Title: Cricetulus griseus EIF3C – Eukaryotic translation initiation factor 3 subunit C [A0A061I773]

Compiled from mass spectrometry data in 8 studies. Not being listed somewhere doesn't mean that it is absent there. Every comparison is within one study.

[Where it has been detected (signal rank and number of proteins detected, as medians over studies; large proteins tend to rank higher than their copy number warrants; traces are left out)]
• CHO-K1 cells | rank 250 of 3000 (5 studies, 140 to 430)
• CHO cells | rank 160 of 1100 (1 study)
• V79 cells | rank 220 of 2200 (1 study)
• CHO-K1GS cells | rank 600 of 4700 (1 study)

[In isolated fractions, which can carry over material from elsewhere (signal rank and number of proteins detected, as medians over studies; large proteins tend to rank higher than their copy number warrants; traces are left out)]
• CHO cells, subcellular fractions pooled | rank 740 of 4600 (1 study)